# Arabidopsis thaliana ANN2 Annexin D2

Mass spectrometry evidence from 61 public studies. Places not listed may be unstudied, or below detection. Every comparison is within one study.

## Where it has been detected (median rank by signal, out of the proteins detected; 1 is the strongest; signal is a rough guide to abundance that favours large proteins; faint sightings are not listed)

root	#210 of 5700 (6 studies, 100 to 350)
cell suspension culture	#310 of 4800 (1 study)
leaf trichomes	#140 of 940 (1 study)
leaf epidermis (Arabidopsis thaliana with Fusarium graminearum)	#350 of 3600 (1 study)
leaf epidermis	#500 of 3700 (1 study)
seedling	#570 of 3800 (21 studies, middle half 220 to 1200)
embryo	#550 of 1900 (1 study)
seed	#1000 of 4600 (2 studies, 830 to 1200)
whole plant	#1300 of 4600 (5 studies, 240 to 1900)
cultured cells	#1100 of 3500 (3 studies, 340 to 2200)
shoot	#1400 of 4400 (5 studies, 580 to 1800)
leaf	#1000 of 2300 (10 studies, middle half 980 to 1300)
seedling (Arabidopsis thaliana with Actinacidiphila bryophytorum)	#1200 of 2400 (1 study)
dry seed	#1400 of 2800 (1 study)
seedling (Arabidopsis thaliana with Actinacidiphila cocklensis)	#1400 of 2400 (1 study)

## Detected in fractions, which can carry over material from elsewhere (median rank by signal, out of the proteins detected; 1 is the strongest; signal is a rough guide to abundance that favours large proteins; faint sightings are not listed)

hypocotyl, cytosol	#24 of 2900 (1 study)
leaf, Golgi apparatus	#93 of 730 (1 study)
hypocotyl, membranes	#130 of 910 (1 study)
cell suspension culture, soluble fraction	#470 of 6000 (1 study)
leaf, membranes	#770 of 2600 (1 study)
root, plasma membrane	#1100 of 4800 (1 study)
seed, polysomes	#1300 of 5300 (1 study)

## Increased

chromatin-enriched fraction of 5-day-old etiolated Arabidopsis thaliana Col-0 seedling shoots | jasmonic acid vs control medium | 10-fold (n=2)
chromatin-enriched fraction of 5-day-old etiolated Arabidopsis thaliana Col-0 seedling shoots | low phosphate with jasmonic acid vs control medium | 6-fold (n=3)
chromatin-enriched fraction of 5-day-old etiolated Arabidopsis thaliana al6 mutant seedling shoots | jasmonic acid vs control medium | 5.8-fold (n=3)
roots of Arabidopsis thaliana seedlings | G. diazotrophicus PAL5 volatiles (21 days) vs no volatiles | 4.4-fold (n=3)
seeds of Arabidopsis thaliana Col-0 | 48 h vs 26 h after imbibition | 8.2-fold (n=3)
seeds of Arabidopsis thaliana Col-0 | 72 h vs 48 h after imbibition | 5-fold (n=3)
seedlings of Arabidopsis thaliana Col-0 | gun1-101 clpc1 double mutant (20 days) vs wild type (11 days) | 1.7-fold (n=3)
seedlings of Arabidopsis thaliana Col-0 | 150 mM NaCl for 2 days vs untreated, in Col-0 | 3.9-fold (n=3)
6-day-old Arabidopsis thaliana Col-0 seedlings | lincomycin vs untreated, in Col-0 | 2.3-fold (n=3)
6-day-old Arabidopsis thaliana gun1-102 mutant seedlings | lincomycin vs untreated, in gun1-102 mutant | 1.9-fold (n=3)
shoots of 14-day-old Arabidopsis thaliana seedlings grown on MS Gelzan plates | proUBQ10::sfGFP-MfnG (OMY-producing) vs wild type | 1.5-fold (n=3)
Arabidopsis thaliana Col-0 plants | nitrogen starvation vs control with nitrogen | 1.6-fold (n=4)
Arabidopsis thaliana plants | nitrogen starvation vs control with nitrogen, in atg5 knockout | 1.8-fold (n=4)
Arabidopsis thaliana plants | nitrogen starvation vs control with nitrogen, in atg7 knockout | 1.8-fold (n=4)

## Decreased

Arabidopsis thaliana suspension cell cultures | phosphite vs phosphate-starved | 1.6-fold (n=4)
seeds of Arabidopsis thaliana accession Cvi-0 vs seeds of Arabidopsis thaliana accession Col-0 | Cvi-0 vs Col-0, imbibed seeds, monosomal fraction | 5-fold (n=3)
seeds of Arabidopsis thaliana accession Cvi-0 vs seeds of Arabidopsis thaliana accession Col-0 | Cvi-0 vs Col-0, imbibed seeds, polysomal fraction | 5.1-fold (n=3)
whole seedlings of Arabidopsis thaliana Col-0 grown 3 days in the dark | 72 h white light vs 0 h (etiolated) | 1.6-fold (n=3)
whole seedlings of Arabidopsis thaliana Col-0 grown 3 days in the dark | 96 h white light vs 0 h (etiolated) | 2.2-fold (n=3)

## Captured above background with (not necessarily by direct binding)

roots of 3-week-old Arabidopsis thaliana seedlings | 5PCP-InsP5 bead pull-down vs control beads | quantified only in InsP7 analog beads (n=2)
anti-GFP pull-downs from Arabidopsis thaliana seedlings | GFP-FREE1 pull-down vs GFP alone | quantified only in GFP-FREE1 (n=3)
shoots of 3-week-old Arabidopsis thaliana seedlings | 5PCP-InsP5 bead pull-down vs control beads | quantified only in InsP7 analog beads (n=2)

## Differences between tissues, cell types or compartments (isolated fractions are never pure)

Arabidopsis thaliana | purified trichomes vs trichome-depleted leaf | 7.9-fold higher (n=4)